Title: PE 19:0_20:2

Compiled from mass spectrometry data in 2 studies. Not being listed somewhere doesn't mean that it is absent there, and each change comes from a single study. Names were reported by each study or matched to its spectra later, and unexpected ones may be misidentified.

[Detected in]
• 17CM98 cells (Canis lupus familiaris): 1 study
• Abram cells (Canis lupus familiaris): 1 study
• Angus cells (Canis lupus familiaris): 1 study
• Bliley cells (Canis lupus familiaris): 1 study
• C2 cells (Canis lupus familiaris): 1 study
• CML10C2 cells (Canis lupus familiaris): 1 study
• CML6M cells (Canis lupus familiaris): 1 study
• CMT12 cells (Canis lupus familiaris): 1 study
• CMT27 cells (Canis lupus familiaris): 1 study
• CTAC cells (Canis lupus familiaris): 1 study
• Cindy-HSA cells (Canis lupus familiaris): 1 study
• D17 cells (Canis lupus familiaris): 1 study
• DH82 cells (Canis lupus familiaris): 1 study
• Den-HSA cells (Canis lupus familiaris): 1 study
• Gracie cells (Canis lupus familiaris): 1 study
• HMPOS cells (Canis lupus familiaris): 1 study
• Jones cells (Canis lupus familiaris): 1 study
• McKinley cells (Canis lupus familiaris): 1 study
• Moresco cells (Canis lupus familiaris): 1 study
• Nike cells (Canis lupus familiaris): 1 study
• OS24 cells (Canis lupus familiaris): 1 study
• OSA8 cells (Canis lupus familiaris): 1 study
• PARKS cells (Canis lupus familiaris): 1 study
• SB cells (Canis lupus familiaris): 1 study
• STSA-1 cells (Canis lupus familiaris): 1 study
• Tyler1 cells (Canis lupus familiaris): 1 study
• Tyler2 cells (Canis lupus familiaris): 1 study
• Yamane cells (Canis lupus familiaris): 1 study
• adipose tissue (Mus musculus): 1 study